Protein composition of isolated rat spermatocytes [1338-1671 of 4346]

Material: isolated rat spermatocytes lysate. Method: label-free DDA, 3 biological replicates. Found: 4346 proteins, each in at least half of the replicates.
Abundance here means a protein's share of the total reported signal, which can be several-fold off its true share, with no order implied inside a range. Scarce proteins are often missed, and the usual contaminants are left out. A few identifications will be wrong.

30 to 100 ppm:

• Cytochrome b (A0A096XNM4)
• Aamp
• Aarsd1
• Abca17
• Abhd11
• Abhd16a
• Acad11
• Acsl1
• Actr2
• Actr3
• Adam4
• Add1
• Adnp
• Adprh
• Adprhl2
• Adss
• Afdn
• Ahnak
• Ak3
• Allc
• Ankrd13a
• Anxa2
• Ap3d1
• Arfgap3
• Arglu1
• Arhgap1
• Arhgef6
• Armc4
• Armc9
• Asz1
• Atl3
• Atp6v0d1
• Atp6v1e1
• Atp6v1g1
• ATP8
• Bag1
• Bbs2
• Birc6
• Braf
• Brox
• Btf3l4
• Cadm1
• Capza1
• Catsperg
• Cbr4
• Ccar2
• Ccdc103
• Ccdc39
• Ccdc47
• Ccdc58
• Ccdc87
• Ccdc88a
• Cd59
• Cdc5l
• Cdk7
• Cdkn2aip
• Cecr5
• Cep290
• Cfap52
• Cfap70
• Cfl1
• Chmp1a
• Chmp2b
• Chordc1
• Cirbp
• Clcc1
• Clns1a
• Cndp2
• Cnot9
• Cnp
• Cog6
• Cog8
• Coq6
• Coq8b
• Cotl1
• Uncharacterized protein C16orf71 homolog (CP071_RAT)
• Csnk1d
• Cspp1
• Cstb
• Ctdp1
• Cul2
• Cul4b
• Cwf19l1
• Cyb5r2
• Cyp51a1
• Dcaf7
• Dcaf8
• Dcakd
• Ddx1
• Dek
• Dhx15
• Dnah2
• Dnajb4
• Dnajc2
• Dnal1
• Dpy19l2
• Dpysl2
• Drap1
• Drc1
• Dtd1
• Dvl1
• Dync2h1
• Echs1
• Efhc1
• Eftud2
• Eif2b3
• Eif4b
• Emb
• Eps15l1
• Ergic3
• Exoc4
• Fam118b
• Fam134a
• Fam185a
• Fdx1
• Fdxr
• Fech
• Fkbp3
• Fkbp8
• Galk1
• Galnt3
• Gatad2a
• Gemin5
• Gfm2
• Glul
• Glyctk
• Gnao1
• Gnpat
• Golph3
• Gtf2h1
• H1-0
• H1-5
• Hadh
• Hdgfl3
• Hmga1
• Hmgcs1
• Hnrnpa0
• Hnrnpab
• Hnrnpd
• Hsd17b12
• Hsdl2
• Hspa13
• Hsph1
• Ift27
• Ift43
• Igf2r
• Ilf2
• Inppl1
• Ipo13
• Iqcb1
• Iqgap1
• Ist1
• Itgb1
• Izumo1
• Kif13b
• Kif15
• L2hgdh
• Lamtor1
• Lasp1
• Lipe
• LOC102552182
• LOC102553099
• LOC290876
• LOC314140
• LOC691931
• Lpp
• Lyplal1
• Lzic
• Uncharacterized protein (M0R7E6)
• Macroh2a1
• Maoa
• Mat2b
• Mcat
• Mccc2
• Mcm6
• Mea1
• Metap2
• Mettl21a
• Mex3d
• Mgst1
• Mipep
• Mrpl9
• Msn
• Mtmr2
• Mtmr6
• Mybbp1a
• Myo1d
• Napa
• Nars
• Ncapg
• ND4
• Ndufb7
• Ndufb8
• Ndufs3
• Ngly1
• Nit1
• Nln
• Nme7
• Npc2
• Nucb2
• Nudcd2
• Nudt18
• Nup107
• Opa1
• Osbpl10
• Osbpl9
• ES1 protein homolog, mitochondrial (P56571)
• Papolb
• Pebp4
• Pelo
• Pfdn4
• Pfdn6
• Pgam1
• Pgm3
• Pi4k2a
• Pnn
• Ppip5k2
• Ppp1r12a
• Ppt1
• Prdx3
• Prm3
• Prpf19
• Prrc2a
• Psmd9
• Psmg2
• Rab3gap1
• Rab4b
• Rab5b
• Rad23a
• Rbx1
• Reep5
• Rela
• Rfc5
• RGD1306739
• RGD1310819
• RGD1560927
• Rnaseh2a
• Rnf214
• Rpia
• Rpl14
• Rpl22
• Rpl24
• Rpl27
• Rprd1b
• Rps3a
• Rpsa
• Rsph1
• Sars
• Scamp2
• Scp2
• Scrib
• Sdf2l1
• Sec61a1
• Sec63
• Selenot
• Sept10
• Sept7
• Serbp1
• Setx
• Sirt1
• Skp1
• Slain2
• Slc25a11
• Slc25a30
• Slc25a5
• Slc41a3
• Slc4a1ap
• Slc7a5
• Smc2
• Smg6
• Sncb
• Snrnp200
• Spag7
• Spg11
• Spg7
• Sprtn
• Sqrdl
• Srsf6
• Ssr1
• Ssr4
• Ssx2ip
• Stx18
• Sufu
• Supt16h
• Syap1
• Synj2bp
• Syvn1
• Tacc3
• Tbc1d5
• Tbcc
• Tbl2
• Tcam1
• Tcof1
• Tekt1
• Tekt4
• Tex14
• Tex9
• tGap1
• Tgm2
• Tm9sf3
• Tmco1
• Tmed3
• Tmem11
• Tmem30a
• Tmprss12
• Tnfaip2
• Tollip
• Tom1
• Tor1aip1
• Tpgs1
• Trappc8
• Trnt1
• Tsc22d1
• Tsga10
• Ttc1
• Ttc25
• Ube4b
• Ubfd1
• Ufc1
• Uimc1
• Uqcrc1
• Urod
• Usp19
• Vps51
• Wasl
• Wdr37
• Wdr47
• Xpo6
• Yipf4
• Zc3h18
• Zdhhc13
• Zfp326
• Zfp385a
• Zwint